Staphylococcus aureus rplX Large ribosomal subunit protein uL24

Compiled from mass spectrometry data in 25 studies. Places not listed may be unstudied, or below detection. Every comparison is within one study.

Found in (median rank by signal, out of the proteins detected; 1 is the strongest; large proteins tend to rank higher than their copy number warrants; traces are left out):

cultured cells: no. 180 of 1300 (20 studies, middle half 100 to 380)

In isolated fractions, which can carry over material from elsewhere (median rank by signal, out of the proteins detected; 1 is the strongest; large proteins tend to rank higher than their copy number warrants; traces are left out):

cultured cells, cell surface: no. 100 of 630 (2 studies, 96 to 110)
cultured cells, culture medium: no. 170 of 1000 (2 studies, 150 to 190)
cultured cells, cytoplasm: no. 140 of 730 (1 study)

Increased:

Staphylococcus aureus Newman cells recovered from titanium discs after 24 h | nanopillar surface NW-850-5 vs smooth titanium control surface | 1.8x (n=3)
Staphylococcus aureus USA300 JE2 strains grown in Mueller-Hinton broth | monensin-resistant mutant 2 vs susceptible parent strain | 1.4x (n=2)
Staphylococcus aureus USA300 JE2 strains grown in Mueller-Hinton broth | monensin-resistant mutant 4 vs susceptible parent strain | 1.5x (n=2)
culture supernatant (secretome) of methicillin-resistant Staphylococcus aureus MRSA-1369 grown in chemically defined medium | SS1045B (0.5 uM, 18 h) vs DMSO vehicle | 1.5x (n=3)

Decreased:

ciprofloxacin-resistant Staphylococcus aureus (strain NCTC 8325 background) | A549 cell infection environment vs TSB medium | 1.7x (n=3)
ciprofloxacin-sensitive Staphylococcus aureus (strain NCTC 8325 background) | A549 cell infection environment vs TSB medium | 1.6x (n=3)
Staphylococcus aureus NCTC 8325 cultures in stationary growth phase | 3.13 µM I16 vs DMSO, stationary phase | 1.6x (n=3)
Staphylococcus aureus USA300 Lac (JE2) cells | 6 µM L15 (5 h) vs DMSO | 2.9x (n=4)
Staphylococcus aureus USA300 JE2 cultures in BHI broth | cefazolin (16 µg/mL) vs untreated | 2.4x (n=3)
Staphylococcus aureus JE2 (MRSA) cultures grown on agar | growth on bovine serum vs growth on BHI | 3.9x (n=5)
Staphylococcus aureus JE2 (MRSA) cultures grown on agar | growth in milk vs growth on BHI | 6.8x (n=5)
Staphylococcus aureus JE2 (MRSA) cultures grown on agar | growth in milk vs growth on bovine serum | 1.6x (n=5)

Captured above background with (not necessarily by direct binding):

probe-labelled proteins enriched from live Staphylococcus aureus USA300 TnpdxS cells | PL11 probe enrichment vs DMSO | 2.5x (n=3)